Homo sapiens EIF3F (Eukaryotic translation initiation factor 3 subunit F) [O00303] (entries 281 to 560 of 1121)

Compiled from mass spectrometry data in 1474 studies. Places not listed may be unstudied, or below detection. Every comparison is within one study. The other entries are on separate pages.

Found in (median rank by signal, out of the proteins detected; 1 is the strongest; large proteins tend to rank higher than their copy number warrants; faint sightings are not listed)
endothelial colony forming cells	no. 950 of 8300 (1 study)
RD cells	no. 910 of 7700 (2 studies, 900 to 930)
dentate gyrus	no. 730 of 4900 (1 study)
cervical squamous cell carcinoma cells	no. 830 of 6300 (1 study)
NCH82 cells	no. 530 of 2600 (1 study)
2102Ep cells	no. 590 of 3200 (1 study)
H292 cells	no. 430 of 1700 (1 study)
NT2-D1 cells	no. 730 of 4800 (1 study)
RT-112 cells	no. 530 of 2600 (2 studies, 280 to 790)
ChiPS4 cells	no. 660 of 3900 (1 study)
OCI-AML2 cells	no. 770 of 5200 (2 studies, 720 to 810)
coronary artery endothelial cells	no. 660 of 3900 (4 studies, 490 to 1100)
22Rv1 cells	no. 750 of 5100 (9 studies, middle half 750 to 780)
dental pulp stem cells	no. 700 of 4400 (1 study)
SK-MEL-28 cells	no. 890 of 7000 (2 studies, 790 to 990)
aortic endothelial cells	no. 840 of 6100 (2 studies, 720 to 950)
Patu-T cells	no. 560 of 2800 (1 study)
ECRF24 cells	no. 620 of 3300 (1 study)
KGN cells	no. 680 of 4100 (3 studies, 190 to 1100)
KM12SM cells	no. 880 of 6700 (1 study)
iPSC-derived cardiomyocytes	no. 730 of 4600 (8 studies, middle half 570 to 830)
brainstem organoids	no. 590 of 3000 (1 study)
liver sinusoidal endothelial cells	no. 890 of 6800 (1 study)
MM.1S cells	no. 810 of 5600 (8 studies, middle half 590 to 1100)
bone marrow leukemic blasts	no. 510 of 2200 (1 study)
bone marrow mesenchymal progenitor cells	no. 640 of 3500 (1 study)
medulloblastoma tumor	no. 990 of 8300 (1 study)
TEX cells	no. 900 of 6800 (1 study)
NCI-H23 cells	no. 810 of 5400 (2 studies, 410 to 1200)
Calu-3 cells	no. 950 of 7400 (2 studies, 590 to 1300)
teratoma	no. 640 of 3400 (1 study)
pancreatic cancer cell lines	no. 650 of 3500 (1 study)
neuroblastoma cells	no. 680 of 3800 (1 study)
myotubes	no. 560 of 2500 (3 studies, 490 to 970)
articular chondrocytes	no. 940 of 7200 (1 study)
BT-474 cells	no. 850 of 5800 (4 studies, 660 to 1300)
gastric cancer cell lines	no. 970 of 7500 (1 study)
A-498 cells	no. 820 of 5300 (2 studies, 540 to 1100)
JSQ-3 cells	no. 640 of 3300 (1 study)
epithelial cells	no. 600 of 2900 (1 study)
MCF7 cells	no. 730 of 4200 (36 studies, middle half 620 to 1000)
induced neurons	no. 860 of 5900 (5 studies, 270 to 1300)
H1688 cells	no. 530 of 2200 (1 study)
vertebra bone marrow	no. 830 of 5400 (1 study)
MRC-5 cells	no. 670 of 3500 (3 studies, 460 to 770)
meibomian gland carcinoma cells	no. 690 of 3800 (1 study)
breast cell lines	no. 550 of 2300 (1 study)
SK-HEP-1 cells	no. 680 of 3600 (1 study)
SNU-C5 cells (Homo sapiens with Escherichia coli)	no. 1100 of 9100 (1 study)
SW1710 cells	no. 570 of 2500 (1 study)
chronic lymphocytic leukemia cells	no. 700 of 3800 (3 studies, 500 to 820)
Calu-3 cells (Homo sapiens with Severe acute respiratory syndrome coronavirus 2)	no. 980 of 7400 (4 studies, 610 to 1300)
enteroids	no. 910 of 6300 (1 study)
colon goblet cells	no. 940 of 6800 (1 study)
AML blasts	no. 880 of 5800 (2 studies, 770 to 990)
mesenchymal stem cells	no. 800 of 4800 (4 studies, 370 to 1100)
H441 cells	no. 1000 of 7600 (3 studies, 830 to 1500)
OMM2.5 cells	no. 670 of 3400 (1 study)
CD34+ bone marrow cells	no. 740 of 4100 (1 study)
medulloblastoma	no. 1000 of 7700 (2 studies, 960 to 1100)
epidermis	no. 550 of 2300 (3 studies, 330 to 780)
peripheral blood mononuclear cells	no. 890 of 5900 (5 studies, 670 to 2200)
OVCAR-3 cells	no. 1000 of 7300 (3 studies, 650 to 1000)
low-density neutrophils	no. 660 of 3200 (1 study)
cultured breast cell line	no. 970 of 6900 (1 study)
monocyte-derived macrophages	no. 770 of 4300 (9 studies, middle half 700 to 1000)
WaGa cells (Homo sapiens with Merkel cell polyomavirus)	no. 750 of 4200 (1 study)
HFFF-TERT fibroblasts (Homo sapiens with Vaccinia virus)	no. 980 of 6900 (2 studies, 530 to 1400)
double-positive cells	no. 890 of 5800 (1 study)
HSB-2 cells	no. 680 of 3300 (1 study)
A549 cells (Homo sapiens with Severe acute respiratory syndrome coronavirus 2)	no. 750 of 4100 (4 studies, 330 to 1500)
iPSC-derived neurons	no. 970 of 6800 (6 studies, 620 to 1800)
CD4+ T cells	no. 850 of 5200 (4 studies, 760 to 1500)
HaCaT cells	no. 590 of 2500 (9 studies, middle half 530 to 730)
HMC3 cells	no. 1100 of 8100 (2 studies, 1000 to 1100)
HCC827 cells	no. 800 of 4500 (2 studies, 460 to 1100)
HSC-6 cells	no. 680 of 3200 (1 study)
brain microvascular endothelial cells	no. 830 of 4900 (5 studies, 710 to 1000)
U1 cells (Homo sapiens with Human immunodeficiency virus 1)	no. 950 of 6400 (1 study)
neuroepithelial stem cells	no. 680 of 3200 (1 study)
induced hepatocytes	no. 910 of 5900 (1 study)
H1792 cells	no. 640 of 2900 (1 study)
lymphoblastoid cells	no. 720 of 3600 (2 studies, 690 to 750)
Hep3B2.1-7 cells	no. 970 of 6600 (1 study)
pelvis bone marrow	no. 890 of 5500 (1 study)
bone marrow	no. 740 of 3800 (2 studies, 700 to 790)
Huh7 cells (Homo sapiens with MERS coronavirus)	no. 990 of 6900 (1 study)
HepG2 cells	no. 920 of 5800 (21 studies, middle half 730 to 1100)
H460 cells	no. 830 of 4800 (2 studies, 590 to 1100)
patient-derived tumoroids	no. 980 of 6600 (1 study)
kidney organoids	no. 750 of 3800 (2 studies, 740 to 750)
Hs 578T cells	no. 910 of 5600 (2 studies, 430 to 1400)
kidney tubular epithelial cells	no. 1200 of 9200 (1 study)
CD3+ T cells	no. 670 of 3100 (1 study)
THP-1 cells	no. 810 of 4400 (20 studies, middle half 670 to 870)
MDA-MB-468 cells	no. 910 of 5600 (5 studies, 800 to 1400)
coronary artery smooth muscle cells	no. 730 of 3600 (2 studies, 720 to 740)
MOLT-4 cells	no. 910 of 5600 (2 studies, 850 to 960)
HFFF2 cells	no. 990 of 6700 (1 study)
Merkel cell carcinoma xenograft tumor (Homo sapiens with Mus musculus)	no. 1300 of 11000 (1 study)
SW48 cells	no. 710 of 3400 (1 study)
kidney tubulointerstitium	no. 1000 of 6800 (1 study)
granulosa cells	no. 770 of 4000 (4 studies, 620 to 1100)
myoblasts	no. 630 of 2700 (2 studies, 450 to 810)
cancer cell lines	no. 1000 of 6900 (2 studies, 650 to 1400)
lentoid bodies	no. 1100 of 8700 (1 study)
MEL202 R625G-DEG cells	no. 1100 of 7900 (1 study)
hTERT-BJ-5ta fibroblasts	no. 590 of 2300 (1 study)
mature monocyte-derived dendritic cells (Homo sapiens with human herpesvirus 1)	no. 760 of 3800 (1 study)
HD-MB03 cells	no. 810 of 4300 (2 studies, 640 to 980)
KYSE-270 cells	no. 1100 of 8300 (1 study)
bronchial epithelial cells	no. 750 of 3700 (3 studies, 620 to 1100)
regulatory T cells	no. 690 of 3100 (1 study)
pluripotent stem cell-derived neurons	no. 790 of 4100 (1 study)
pancreatic islets	no. 850 of 4700 (3 studies, 700 to 890)
IGROV1 cells	no. 900 of 5200 (1 study)
mature monocyte-derived dendritic cells	no. 770 of 3800 (1 study)
SK-N-SH cells (Homo sapiens with West Nile virus)	no. 710 of 3200 (1 study)
CD34+ hematopoietic stem/progenitor cells	no. 1000 of 7000 (1 study)
umbilical vein endothelial cells	no. 800 of 4100 (6 studies, 530 to 1100)
MEG-01 cells	no. 1100 of 7300 (2 studies, 780 to 1400)
bone marrow mesenchymal stromal cells	no. 870 of 4800 (2 studies, 790 to 950)
bladder cancer cell lines	no. 880 of 4900 (1 study)
pancreatic duct-like organoids	no. 900 of 5200 (2 studies, 830 to 980)
THP-1 cells (Homo sapiens with Mycobacterium marinum)	no. 700 of 3100 (1 study)
peripheral blood leukocytes	no. 800 of 4100 (1 study)
BE(2)-C cells	no. 930 of 5400 (2 studies, 880 to 980)
HaCaT cells (Homo sapiens with Human alphaherpesvirus 1)	no. 960 of 5800 (1 study)
conventional CD4+ T cells	no. 690 of 3000 (1 study)
jejunal enterocytes	no. 990 of 6200 (1 study)
astrocytes	no. 800 of 4000 (3 studies, 710 to 1600)
brown adipocytes	no. 700 of 3100 (1 study)
bone marrow mesenchymal stem cells	no. 800 of 4000 (3 studies, 750 to 1800)
bile duct	no. 860 of 4600 (1 study)
SK-N-SH cells (Homo sapiens with Japanese encephalitis virus)	no. 720 of 3200 (1 study)
breast tumor	no. 770 of 3700 (8 studies, middle half 680 to 960)
SNU-475 cells	no. 410 of 1000 (1 study)
HGEK-16 gingival keratinocytes (Homo sapiens with Aggregatibacter aphrophilus)	no. 730 of 3300 (1 study)
SNU-C5 cells	no. 1100 of 8000 (1 study)
HFFF-TERT fibroblasts	no. 1100 of 6900 (2 studies, 550 to 1600)
ARPE-19 cells	no. 1000 of 6600 (2 studies, 750 to 1300)
MCF10A cells	no. 860 of 4500 (10 studies, middle half 780 to 890)
monocyte-derived mature dendritic cells	no. 800 of 3900 (1 study)
gingival crevicular fluid (Homo sapiens with microbial community)	no. 640 of 2500 (1 study)
skeletal muscle myotubes	no. 750 of 3400 (2 studies, 690 to 820)
monocyte-derived mature dendritic cells (Homo sapiens with Human alphaherpesvirus 1)	no. 800 of 3900 (1 study)
OCI-Ly1 cells	no. 1100 of 7900 (1 study)
SNU-387 cells	no. 1000 of 6300 (2 studies, 640 to 1400)
neurons	no. 980 of 5800 (1 study)
HPAF-II cells	no. 800 of 3800 (2 studies, 720 to 880)
AGS cells	no. 940 of 5300 (3 studies, 910 to 1100)
limbal epithelial stem cells	no. 830 of 4100 (1 study)
PNT1A cells	no. 950 of 5300 (1 study)
TT cells	no. 1200 of 8100 (1 study)
SEM cells	no. 1200 of 8100 (1 study)
Caki-2 cells	no. 600 of 2100 (2 studies, 590 to 600)
SUIT-2.028 cells	no. 540 of 1700 (1 study)
BJ fibroblasts	no. 650 of 2500 (1 study)
CD8+ CAR-T cells	no. 1000 of 6400 (1 study)
SK-N-SH cells	no. 760 of 3300 (1 study)
lung microvascular endothelial cells	no. 890 of 4600 (1 study)
HepAD38 cells	no. 880 of 4400 (1 study)
lung tumor	no. 910 of 4700 (5 studies, 830 to 1200)
NCI-H838 cells	no. 740 of 3100 (1 study)
CaOV3 cells	no. 940 of 5000 (1 study)
PC-3 and PC-3M cells	no. 680 of 2600 (1 study)
thymus	no. 730 of 3100 (1 study)
HLE-B3 cells	no. 900 of 4600 (1 study)
OKF6/TERT1 cells	no. 860 of 4100 (1 study)
SK-MEL-239 cells	no. 910 of 4700 (1 study)
AsPC-1 cells	no. 840 of 4000 (3 studies, 440 to 1200)
mature monocyte-derived dendritic cells (Homo sapiens with human herpesvirus 2)	no. 830 of 3800 (1 study)
KBM-7 cells	no. 1200 of 7500 (1 study)
GP2d cells	no. 1100 of 6200 (1 study)
DAOY cells	no. 1000 of 5900 (2 studies, 320 to 1700)
cardiac organoids	no. 970 of 5200 (2 studies, 860 to 1100)
HGEK-16 gingival keratinocytes (Homo sapiens with Aggregatibacter actinomycetemcomitans)	no. 780 of 3300 (1 study)
germinal vesicle oocytes	no. 1000 of 6000 (1 study)
glioblastoma cells	no. 950 of 5000 (6 studies, 390 to 1300)
IMR-32 cells	no. 760 of 3200 (1 study)
monocyte-derived mature dendritic cells (Homo sapiens with Human alphaherpesvirus 2)	no. 840 of 3900 (1 study)
LM2 cells	no. 1200 of 7400 (1 study)
adipocytes	no. 830 of 3700 (2 studies, 730 to 940)
cerebral organoids	no. 1000 of 5400 (9 studies, middle half 790 to 1400)
BeWo b30 cells	no. 870 of 4000 (1 study)
Mast97 cells	no. 1300 of 8700 (1 study)
SUIT-2 cells	no. 660 of 2300 (2 studies, 530 to 790)
liver metastasis	no. 1200 of 7000 (1 study)
PL45 cells	no. 680 of 2500 (1 study)
2-cell embryo	no. 1100 of 6100 (1 study)
CHLA-266 cells	no. 720 of 2700 (1 study)
HGEK-16 gingival keratinocytes (Homo sapiens with Aggregatibacter aphrophilus with Aggregatibacter actinomycetemcomitans)	no. 790 of 3300 (1 study)
THP-1 macrophages (Homo sapiens with Vaccinia virus)	no. 1200 of 7200 (1 study)
Hs 766T cells	no. 670 of 2400 (2 studies, 620 to 730)
Ewing sarcoma xenograft tumors (Homo sapiens with Mus musculus)	no. 1000 of 5600 (1 study)
H226 cells	no. 780 of 3100 (1 study)
colorectal tumor	no. 880 of 4000 (5 studies, 800 to 1100)
myospheres	no. 690 of 2500 (1 study)
ovarian tumor	no. 1200 of 7300 (3 studies, 800 to 1400)
dermal fibroblasts	no. 1000 of 5300 (10 studies, middle half 830 to 1300)
thyroid gland	no. 890 of 4000 (3 studies, 870 to 1100)
THP-1 macrophages	no. 970 of 4800 (9 studies, middle half 870 to 1200)
CD4+CCR6+ T cells	no. 1000 of 5000 (1 study)
patient-derived glioblastoma cells	no. 910 of 4100 (1 study)
prostate cancer organoids	no. 1200 of 7100 (1 study)
cortical neurons	no. 660 of 2200 (1 study)
RCC4 cells	no. 1100 of 6300 (1 study)
dermal lymphatic endothelial cells	no. 980 of 4600 (1 study)
VCaP cells	no. 1100 of 6300 (2 studies, 1000 to 1300)
Huh-7 Lunet cells	no. 740 of 2700 (1 study)
hepatic stellate cells	no. 1100 of 6400 (1 study)
hTERT RPE-1 cells	no. 1200 of 7100 (3 studies, 410 to 1700)
JJN-3 cells	no. 1300 of 8400 (1 study)
stem cell-derived cardiomyocyte aggregates	no. 910 of 4000 (1 study)
DKFZ-BT40 cells	no. 1100 of 5600 (1 study)
myoblasts (Homo sapiens with Zika virus)	no. 830 of 3300 (1 study)
MAST109 cells	no. 1400 of 8700 (1 study)
A549-hACE2 cells (Homo sapiens with Severe acute respiratory syndrome coronavirus 2)	no. 1200 of 6700 (1 study)
esophagus	no. 850 of 3400 (5 studies, 120 to 1000)
melanoma	no. 1200 of 7300 (3 studies, 330 to 1600)
Purkinje cells	no. 850 of 3400 (1 study)
BT-549 cells	no. 1100 of 5900 (4 studies, 410 to 2500)
colorectal adenoma	no. 1100 of 5200 (2 studies, 1000 to 1100)
HSMM-C3 cells	no. 940 of 4100 (1 study)
endometrial stromal cells	no. 520 of 1300 (1 study)
OV231 cells	no. 1200 of 7200 (1 study)
microglia	no. 1200 of 7200 (1 study)
CD8+ T cell clones	no. 780 of 2800 (1 study)
iPSC-derived astrocytes (Homo sapiens with JC polyomavirus)	no. 1300 of 7600 (1 study)
skin tumor	no. 1200 of 6500 (1 study)
BT-20 cells	no. 1100 of 6000 (2 studies, 500 to 1800)
iPS cells	no. 910 of 3800 (4 studies, 360 to 930)
SW1990 cells	no. 1200 of 7000 (1 study)
diffuse intrinsic pontine glioma cells	no. 750 of 2600 (1 study)
OMM2.3 cells	no. 850 of 3300 (1 study)
pheochromocytoma cells	no. 890 of 3600 (1 study)
luminal progenitor cells	no. 1100 of 5800 (1 study)
skin fibroblasts	no. 950 of 4100 (9 studies, middle half 820 to 1300)
KURAMOCHI cells	no. 1100 of 5100 (1 study)
MKN cells	no. 700 of 2200 (1 study)
92-1 cells	no. 810 of 2900 (1 study)
dermis	no. 750 of 2500 (2 studies, 500 to 1000)
HGEK-16 gingival keratinocytes	no. 830 of 3100 (1 study)
nasal mucosa	no. 940 of 4000 (1 study)
ventricular zone	no. 760 of 2600 (1 study)
pericytes (Homo sapiens with Human immunodeficiency virus 1 with Severe acute respiratory syndrome coronavirus 2)	no. 1200 of 6500 (1 study)
HPDE cells	no. 760 of 2500 (1 study)
UPMM3 cells	no. 860 of 3200 (1 study)
Huh7 cells (Homo sapiens with SARS coronavirus)	no. 1200 of 6500 (1 study)
endothelial cells	no. 780 of 2700 (2 studies, 690 to 860)
LNCaP-abl cells	no. 660 of 1900 (1 study)
SK-BR-3 cells	no. 1100 of 5600 (3 studies, 540 to 2200)
differentiated neural progenitor cells	no. 1200 of 5900 (1 study)
iPSC-derived midbrain dopaminergic neurons	no. 1300 of 6800 (2 studies, 1000 to 1500)
testis	no. 1200 of 5700 (1 study)
Caco-2 cells (Homo sapiens with Severe acute respiratory syndrome coronavirus 2)	no. 1100 of 5100 (4 studies, 800 to 1500)
BT12 cells	no. 740 of 2400 (1 study)
fibroblasts (Homo sapiens with Murine respirovirus)	no. 1300 of 7300 (1 study)
foreskin fibroblasts	no. 840 of 3000 (3 studies, 740 to 2300)
A549-hACE2 cells	no. 1300 of 6700 (1 study)
colon	no. 1000 of 4400 (6 studies, 900 to 2000)
MDA-MB-435 cells	no. 700 of 2000 (1 study)
MCF7 and T47D cells	no. 1300 of 7400 (1 study)
RPMI-8226 cells	no. 1100 of 4900 (3 studies, 630 to 2900)
PeTa cells	no. 940 of 3700 (1 study)
UPMM2 cells	no. 850 of 3000 (1 study)
acute myeloid leukemia cells	no. 1000 of 4300 (1 study)
CD8+ T cells	no. 760 of 2400 (4 studies, 350 to 850)
colon organoids	no. 910 of 3300 (3 studies, 840 to 1000)
RPTEC/TERT1 cells	no. 910 of 3300 (2 studies, 730 to 1100)
VL-17A cells	no. 1200 of 6100 (1 study)
cardiac microtissue	no. 900 of 3300 (1 study)
UPMD2 cells	no. 880 of 3200 (1 study)
gingival fibroblasts (Homo sapiens with Human alphaherpesvirus 1)	no. 1100 of 5200 (1 study)
Caco-2 cells	no. 1100 of 4500 (7 studies, 370 to 2000)
HepaRG cells	no. 740 of 2200 (3 studies, 490 to 1200)
BPH1 cells	no. 630 of 1600 (1 study)
subcutaneous adipose tissue	no. 990 of 3900 (3 studies, 860 to 1700)
intestinal organoid monolayers (Homo sapiens with microbial community)	no. 1300 of 6300 (1 study)
cytotrophoblast progenitor cells	no. 850 of 2900 (1 study)